## Fecal metabolites (positive ion mode) in tumor-bearing mice fed grain-based chow versus a low-fiber purified diet

Female C57BL/6J mice carrying subcutaneous B16-OVA melanomas and receiving anti-PD-1 antibody ate either grain-based chow or a purified diet with little cellulose and no inulin. Chow is made from unrefined grains and other whole ingredients. It differs from purified diets in fiber and also in plant secondary metabolites, macronutrient sources and minerals. Feces collected after the sixth dose were profiled by untargeted HILIC LC-MS in positive mode.

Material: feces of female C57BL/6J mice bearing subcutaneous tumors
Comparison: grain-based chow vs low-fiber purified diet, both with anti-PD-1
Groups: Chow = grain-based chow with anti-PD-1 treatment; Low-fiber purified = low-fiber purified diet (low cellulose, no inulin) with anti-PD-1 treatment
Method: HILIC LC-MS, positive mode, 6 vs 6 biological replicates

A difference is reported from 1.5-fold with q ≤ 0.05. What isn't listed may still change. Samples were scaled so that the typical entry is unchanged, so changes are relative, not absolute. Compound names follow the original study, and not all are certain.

Of 224 compounds tested, 64 were higher and 61 lower in “Chow” than in “Low-fiber purified”.

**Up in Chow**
compound,factor,same direction in
Homostachydrine,58×,6/6
Gln-Ala,41×,6/6
CAR 3:1,28×,6/6
LPC 22:6,23×,6/6
CAR 14:0,21×,6/6
Glutaminyl-Glutamic acid,18×,6/6
LPE 18:2,17×,6/6
N-Palmitoyltyrosine,16×,6/6
8-Amino-7-oxononanoic acid,13×,6/6
Val-Tyr,9.4×,6/6
CAR 12:0,8.3×,6/6
1-Methyladenosine,8.3×,6/6
5-Methylcytidine,7.9×,6/6
CAR 12:1,7.2×,6/6
CAR 18:1;OH,6.8×,6/6
Phenylalanine,6.2×,6/6
LPC 18:1,6.2×,6/6
CAR 5:1,6.1×,6/6
3-Methoxytyramine,5.7×,6/6
CAR DC6:0,5.7×,6/6
DG 36:4,5.3×,6/6
4-Hydroxyisoleucine,5.3×,6/6
CMP,5.2×,6/6
CAR 10:2,5.2×,6/6
N-Oleoyl glycine,4.5×,6/6
Imidazoleacetic acid,4.3×,5/6
DG 36:5,4.2×,6/6
Diaminopimelic acid,3.6×,6/6
CAR 4:0,3.6×,6/6
Galaxolide,3.5×,6/6
Glutamyl-Alanine,3.5×,6/6
13-epi-12-oxo-Phytodienoic acid,3.4×,6/6
N-Acetylhistamine,3.3×,6/6
Oleoylethanolamide,3.2×,6/6
Glycyl-tyrosine,3×,6/6
CAR 10:1,3×,6/6
Pivaloylacetonitrile,2.9×,6/6
Retinal,2.8×,6/6
CAR 3:0,2.8×,5/6
CAR 6:0,2.7×,6/6
CAR 8:0,2.6×,5/6
Saccharopine,2.6×,6/6
CAR 16:1;O,2.5×,6/6
Hippuric acid,2.4×,6/6
CAR 14:0;O,2.4×,6/6
Carnitine,2.4×,6/6
Metalaxyl,2.3×,6/6
Glycylproline,2.3×,6/6
13-OxoODE,2.2×,6/6
Trimethyllysine,2.2×,6/6
alpha-Curcumene,2.2×,6/6
CAR 10:0,2×,6/6
Coscinalactone,2×,6/6
Stearamide,2×,6/6
Ornithine,2×,5/6
Aspartylphenylalanine,1.9×,6/6
N-Ethylserine,1.8×,6/6
17-phenyl trinor PGE2,1.8×,6/6
LPE 18:1,1.7×,6/6
Dimethylglycine,1.7×,6/6
Canrenone,1.7×,6/6
Calcitriol,1.7×,6/6
N-Acetylornithine,1.7×,6/6
Leu-Ala,1.6×,6/6

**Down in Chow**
compound,factor,same direction in
PC 20:4_18:0,200×,3/3
PE P-16:0/20:4,110×,5/5
PE 20:4_16:0,66×,4/4
Sphingosine,65×,6/6
PE 20:4_18:0,60×,3/3
PE P-18:1/20:4,58×,2/2
Oleamide,54×,6/6
PE 20:4_19:0,46×,6/6
Sphingosine 20:1;O2,46×,6/6
PG 16:0_18:0,40×,4/4
PC 16:0/22:6,38×,3/3
CAR 17:0,35×,6/6
Oleoyl ethyl amide,34×,6/6
Sphinganine,33×,6/6
Leucyl-Valine,19×,6/6
PE 16:0_18:1,19×,6/6
PE 16:0/18:2,17×,5/5
PC 18:0/18:2,15×,5/5
PC 16:0/14:0,15×,3/3
Ser-Leu,14×,6/6
CAR 18:0,14×,6/6
PC 18:2_15:0,13×,4/4
CAR 16:0,13×,6/6
Palmitoyl serinol,12×,6/6
Cer 18:1;O2/18:0,9.1×,6/6
DG 34:4,8.9×,6/6
SM 18:1;O2/16:0,8.3×,3/3
Indole-3-acetamide,8.3×,6/6
CAR 18:1,8.2×,6/6
PC 30:1,8×,6/6
3-Ketosphingosine,7.8×,6/6
PC 18:1/18:2,7.6×,5/5
PC 28:0,7.2×,6/6
Dulcin,6.7×,6/6
PC 18:2_16:0,6.5×,6/6
Lactose,5.2×,6/6
Methylimidazoleacetic acid,5×,6/6
PC 16:0/16:1,4.9×,5/5
PE P-19:1/18:0,4.9×,3/3
Glaucasterol,4.7×,6/6
Leu-Thr,4.3×,6/6
CAR 18:3,4×,6/6
Cer 18:1;O2/16:0,3.9×,6/6
Pro-Leu,3.8×,6/6
Formylglutathione,3.7×,6/6
Nicotinamide,3.4×,5/6
2-Aminooctanoic acid,3.3×,6/6
Pro-Val,3.3×,6/6
Thymine,3.2×,6/6
2-Phenylbutyric acid,3×,6/6
Cer 18:0;O2/16:0,2.9×,6/6
Cytosine,2.9×,6/6
Formiminoglutamic acid,2.7×,6/6
alpha-Linolenoyl ethanolamide,2.6×,6/6
Militarinone A,2.5×,6/6
N-Acetylvaline,2.2×,5/6
Androstenedione,2.1×,6/6
CAR 18:0;O,2.1×,6/6
DG 34:3,2×,6/6
5-(Benzyloxy)-2-sulfanylphenol,1.9×,6/6

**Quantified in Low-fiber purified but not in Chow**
name,replicates detected
PE P-18:0/20:4,6/6

Chow feces are richer in plant-derived compounds such as homostachydrine and N5-(4-methoxybenzyl)glutamine, and in several dipeptides and short- and medium-chain acylcarnitines. The purified diet gives far higher levels of phospholipids carrying arachidonate, sphingoid bases and oleamide. Chow differs in many ways besides fiber, so these changes cannot be attributed to fiber alone.